# Mouse heart metabolites after 9 Gy irradiation in iron-loaded mice (negative ion mode)

Mice were loaded with iron by intravenous iron dextran infusion to model the iron overload of chronically transfused patients, then irradiated with 9 Gy of caesium-137 gamma rays in two fractions. Hearts were taken four days later and compared with those of iron-loaded mice that were not irradiated. Negative ion mode LC-MS captures organic acids, sugar phosphates and nucleotides.

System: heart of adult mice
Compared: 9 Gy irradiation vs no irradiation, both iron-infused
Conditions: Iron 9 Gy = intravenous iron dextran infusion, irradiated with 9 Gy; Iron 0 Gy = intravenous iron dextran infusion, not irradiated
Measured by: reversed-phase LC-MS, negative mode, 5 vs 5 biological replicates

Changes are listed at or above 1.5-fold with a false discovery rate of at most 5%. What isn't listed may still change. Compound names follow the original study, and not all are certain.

Of 81 compounds tested, 2 were higher and 3 lower in “Iron 9 Gy” than in “Iron 0 Gy”.

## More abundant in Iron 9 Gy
Adenylosuccinic acid: 8.4-fold; Fumaric acid: 1.5-fold.

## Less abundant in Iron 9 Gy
Fructose 1,6-bisphosphate: 3.9-fold; 2-Phosphoglyceric acid or 3-Phosphoglyceric acid: 2-fold; Phosphoenolpyruvic acid: 1.9-fold.

Adenylosuccinic acid rises together with fumaric acid, which adenylosuccinate lyase releases when it converts adenylosuccinate to AMP. Glycolytic intermediates (fructose 1,6-bisphosphate, 2/3-phosphoglycerate and phosphoenolpyruvate) are all lower.